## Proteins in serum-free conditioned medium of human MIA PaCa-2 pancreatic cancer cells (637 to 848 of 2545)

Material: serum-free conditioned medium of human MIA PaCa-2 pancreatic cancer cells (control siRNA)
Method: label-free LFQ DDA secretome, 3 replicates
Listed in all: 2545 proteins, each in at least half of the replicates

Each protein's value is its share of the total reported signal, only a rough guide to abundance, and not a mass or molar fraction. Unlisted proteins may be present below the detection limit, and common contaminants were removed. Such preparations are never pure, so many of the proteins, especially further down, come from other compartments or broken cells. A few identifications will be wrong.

| symbol | share (%) | usual location |
| --- | --- | --- |
| THOC3 | 0.02 | nucleus |
| CEP170 | 0.02 | cytoplasm and cytoskeleton |
| AK2 | 0.02 | mitochondrion |
| DNAJA2 | 0.02 | membrane |
| DPYSL2 | 0.02 | cytoplasm and cytosol |
| NOP2 | 0.02 | nucleus and nucleolus |
| EIF3D | 0.02 | cytoplasm |
| RDX | 0.019 | cell membrane and cytoplasm |
| PSMD7 | 0.019 |  |
| SLC3A2 | 0.019 | apical cell membrane and cell membrane |
| BLVRB | 0.019 | cytoplasm |
| PDAP1 | 0.019 |  |
| RPL13 | 0.019 | cytoplasm |
| CAVIN2 | 0.019 | cytoplasm and cytosol |
| PSMD3 | 0.019 |  |
| DYNC1LI2 | 0.019 | cytoplasm and cytoskeleton |
| DNAJA1 | 0.019 | membrane and cytoplasm |
| PUF60 | 0.019 | nucleus |
| SAE1 | 0.019 | nucleus |
| PSMC6 | 0.019 | cytoplasm and nucleus |
| DNAJC8 | 0.019 | nucleus |
| SGTA | 0.019 | cytoplasm and nucleus |
| CAPZA2 | 0.019 |  |
| SUMO1/SUMO1P1 | 0.019 | nucleus and cytoplasm |
| CTTN | 0.019 | cytoplasm and cytoskeleton |
| PAFAH1B3 | 0.019 | cytoplasm |
| CBX1 | 0.019 | nucleus |
| PAK2 | 0.019 | cytoplasm and nucleus |
| VASP | 0.019 | cytoplasm and cytoskeleton |
| PTPA | 0.019 | cytoplasm and nucleus |
| CLUH | 0.019 |  |
| TNFRSF1A | 0.018 | cell membrane and Golgi |
| SSRP1 | 0.018 | nucleus and nucleolus |
| CBS | 0.018 | cytoplasm and nucleus |
| H1-4/H1-3 | 0.018 | nucleus and chromosome |
| IDH1 | 0.018 | cytoplasm and cytosol |
| COPE | 0.018 | cytoplasm and Golgi |
| RPS19 | 0.018 | cytoplasm and nucleus |
| MAN2A1 | 0.018 | Golgi |
| PAAF1 | 0.018 |  |
| AIFM1 | 0.018 | mitochondrion and cytoplasm |
| EEA1 | 0.018 | cytoplasm and early endosome membrane |
| DNM1L | 0.018 | cytoplasm and cytosol |
| ADSS2 | 0.018 | cytoplasm and mitochondrion |
| EREG | 0.018 | secreted and extracellular space |
| ACTR2 | 0.018 | cytoplasm and cytoskeleton |
| PSMC3 | 0.018 | cytoplasm and nucleus |
| RRM2 | 0.018 | cytoplasm and nucleus |
| COPS4 | 0.018 | cytoplasm and nucleus |
| RPS5 | 0.018 | cytoplasm and nucleus |
| SORD | 0.017 | mitochondrion and cell projection |
| COPB1 | 0.017 | cytoplasm and Golgi |
| COPG1 | 0.017 | cytoplasm and Golgi |
| GDI1 | 0.017 | cytoplasm and Golgi |
| EIF3F | 0.017 | cytoplasm |
| RECQL | 0.017 | nucleus |
| RPS26/RPS26P11 | 0.017 | cytoplasm and cytosol |
| NUMA1 | 0.017 |  |
| EIF3M | 0.017 | cytoplasm |
| PBDC1 | 0.017 |  |
| CRK | 0.017 | cytoplasm and cell membrane |
| AP2A2 | 0.017 | cell membrane and membrane |
| LARS1 | 0.017 | cytoplasm |
| CLTB | 0.017 | cytoplasmic vesicle membrane and membrane |
| RPS2 | 0.017 | cytoplasm and nucleus |
| TBCB | 0.017 | cytoplasm and cytoskeleton |
| SIL1 | 0.017 | endoplasmic reticulum |
| ADH5 | 0.017 | cytoplasm |
| MYH10 | 0.017 | cell projection and lamellipodium |
| RPS16 | 0.017 | cytoplasm and nucleus |
| ZNF205 | 0.017 |  |
| RPS14 | 0.016 | cytoplasm and nucleus |
| RPS4X | 0.016 | cytoplasm and nucleus |
| FABP5 | 0.016 | cytoplasm and nucleus |
| CTPS1 | 0.016 | cytoplasm and cytosol |
| RPL3 | 0.016 | nucleus and nucleolus |
| GMFB | 0.016 |  |
| RPS20 | 0.016 | cytoplasm |
| HDLBP | 0.016 | cytoplasm and nucleus |
| METAP2 | 0.016 | cytoplasm |
| BUB3 | 0.016 | nucleus and chromosome |
| MCM7 | 0.016 | nucleus and chromosome |
| BOLA2 | 0.016 | cytoplasm and nucleus |
| CLTA | 0.016 | cytoplasmic vesicle membrane and membrane |
| CD9 | 0.016 | cell membrane and membrane |
| SDCBP | 0.016 | cell junction and focal adhesion |
| CIAPIN1 | 0.016 | cytoplasm and nucleus |
| CRISPLD2 | 0.016 | secreted |
| RPL32 | 0.016 | cytoplasm |
| IARS1 | 0.016 | cytoplasm and cytosol |
| SEPTIN11 | 0.016 | cytoplasm and cytoskeleton |
| UBA2 | 0.016 | cytoplasm and nucleus |
| B4GAT1 | 0.016 | Golgi |
| S100A13 | 0.016 | cytoplasm and secreted |
| RCC1 | 0.016 | nucleus and chromosome |
| PSMD5 | 0.016 |  |
| UBE2I | 0.016 | nucleus and cytoplasm |
| WDR5 | 0.015 | nucleus |
| PLBD2 | 0.015 | lysosome |
| BLMH | 0.015 | cytoplasm and cytoplasmic granule |
| BCCIP | 0.015 | nucleus and cytoplasm |
| EIF3K | 0.015 | nucleus and cytoplasm |
| TTLL12 | 0.015 | cytoplasm and midbody |
| EIF1 | 0.015 | cytoplasm |
| FAM50A | 0.015 | nucleus |
| CORO1B | 0.015 | cytoplasm and cytoskeleton |
| SUGT1 | 0.015 | cytoplasm and nucleus |
| TNFRSF12A | 0.015 | membrane |
| SMAP | 0.015 |  |
| HSP90AB4P | 0.015 | cytoplasm |
| PFDN6 | 0.015 |  |
| RTRAF | 0.015 | nucleus and cytoplasm |
| CCAR2 | 0.015 | nucleus and cytoplasm |
| EIF1AX/EIF1AY | 0.015 | cytoplasm |
| WDR77 | 0.015 | nucleus and cytoplasm |
| EFNA5 | 0.015 | cell membrane and membrane |
| BPNT1 | 0.015 |  |
| UBQLN1 | 0.015 | cytoplasm and nucleus |
| BZW1 | 0.015 |  |
| UBR4 | 0.015 | cytoplasm and cytoskeleton |
| NANS | 0.015 |  |
| ARPC3 | 0.015 | cytoplasm and cytoskeleton |
| CAD | 0.015 | cytoplasm and nucleus |
| DUT | 0.014 | nucleus and mitochondrion |
| LRRC47 | 0.014 |  |
| SEPTIN9 | 0.014 | cytoplasm and cytoskeleton |
| VNN2 | 0.014 | cell membrane |
| NAA15 | 0.014 | cytoplasm and nucleus |
| SF1 | 0.014 | nucleus |
| RPL23A | 0.014 | cytoplasm and nucleus |
| ACTR1A | 0.014 | cytoplasm and cytoskeleton |
| RTN4 | 0.014 |  |
| SERPINB1 | 0.014 | secreted and cytoplasm |
| VSTM2L | 0.014 |  |
| ERP29 | 0.014 | endoplasmic reticulum and melanosome |
| MAP2K1 | 0.014 | cytoplasm and cytoskeleton |
| UBAP2L | 0.014 | nucleus and chromosome |
| KRI1 | 0.014 |  |
| ATP5IF1 | 0.014 | mitochondrion |
| TCEA1 | 0.014 | nucleus |
| ATP6V1B2 | 0.014 | apical cell membrane and melanosome |
| ACTL6A | 0.014 | nucleus |
| ALDH1A3 | 0.014 | cytoplasm |
| C1R | 0.014 | secreted and cell surface |
| FSCN1 | 0.013 | cytoplasm and cytosol |
| ACIN1 | 0.013 | nucleus and nucleoplasm |
| QARS1 | 0.013 | cytoplasm and cytosol |
| THBS3 | 0.013 |  |
| ALDH7A1 | 0.013 | cytoplasm and cytosol |
| PDLIM5 | 0.013 | postsynaptic density and presynapse |
| NIBAN2 | 0.013 | cytoplasm and cytosol |
| TSNAX | 0.013 | cytoplasm and perinuclear region |
| DST | 0.013 | cytoplasm and cytoskeleton |
| NAP1L4 | 0.013 | nucleus and cytoplasm |
| RAB11B/RAB11A | 0.013 | recycling endosome membrane and cytoplasmic vesicle |
| HNRNPDL | 0.013 | nucleus and cytoplasm |
| CPE | 0.013 | cytoplasmic vesicle and secretory vesicle |
| SRRT | 0.013 | nucleus and nucleoplasm |
| PROCR | 0.013 | membrane |
| S100A10 | 0.013 |  |
| NRDC | 0.013 | mitochondrion and cell projection |
| FLII | 0.013 | nucleus and cytoplasm |
| ADSL | 0.013 |  |
| RPS11 | 0.013 | cytoplasm and nucleus |
| DKK1 | 0.013 | secreted |
| CRIM1 | 0.013 | secreted and cell membrane |
| DCTN1 | 0.013 | cytoplasm and cytoskeleton |
| SNRPF | 0.013 | cytoplasm and cytosol |
| PPP6R3 | 0.012 | cytoplasm and nucleus |
| UBE2C | 0.012 |  |
| PCNP | 0.012 | nucleus |
| FUBP1 | 0.012 | nucleus |
| TUFM | 0.012 | mitochondrion |
| NEU1 | 0.012 | lysosome and cell membrane |
| SEPHS1 | 0.012 | cell membrane and nucleus |
| CLIC4 | 0.012 | cytoplasm and cytoskeleton |
| TFG | 0.012 | endoplasmic reticulum |
| KLC1 | 0.012 | cell projection and growth cone |
| NHERF1 | 0.012 | cytoplasm and apical cell membrane |
| HDAC2 | 0.012 | nucleus and cytoplasm |
| DNAJC9 | 0.012 | nucleus and cytoplasm |
| SERPINB8 | 0.012 | cytoplasm |
| PSMD14 | 0.012 |  |
| SNX3 | 0.012 | early endosome and cytoplasmic vesicle |
| UQCRH | 0.012 | mitochondrion |
| RANBP3 | 0.012 | cytoplasm and nucleus |
| FXR1 | 0.012 | cytoplasm and cytoplasmic ribonucleoprotein granule |
| TMOD3 | 0.012 | cytoplasm and cytoskeleton |
| ASMTL | 0.012 |  |
| CRKL | 0.012 |  |
| ATRN | 0.012 | cell membrane and secreted |
| DNAJC7 | 0.012 | cytoplasm and nucleus |
| SNRPE | 0.012 | cytoplasm and cytosol |
| PPP5C | 0.012 | nucleus and cytoplasm |
| FARSA | 0.012 | cytoplasm |
| WDR12 | 0.012 | nucleus and nucleolus |
| PRPF8 | 0.012 | nucleus |
| RPS18 | 0.012 | cytoplasm |
| CALD1 | 0.012 |  |
| ADAM15 | 0.012 | endomembrane system and cell junction |
| RPS23 | 0.012 | cytoplasm and cytosol |
| PRDX3 | 0.012 | mitochondrion and cytoplasm |
| DBNL | 0.012 | cytoplasm and cytoskeleton |
| TTC1 | 0.012 |  |
| CCDC124 | 0.012 | cytoplasm and cytoskeleton |
| TNPO3 | 0.012 | nucleus and cytoplasm |
| NLN | 0.012 | mitochondrion and cytoplasm |
| TOP2A | 0.012 | cytoplasm and nucleus |
| PFDN5 | 0.011 | nucleus and cytoplasm |
| PNN | 0.011 | nucleus and cell junction |
| TAF15 | 0.011 | nucleus and cytoplasm |
| TGOLN2 | 0.011 | cell membrane and Golgi |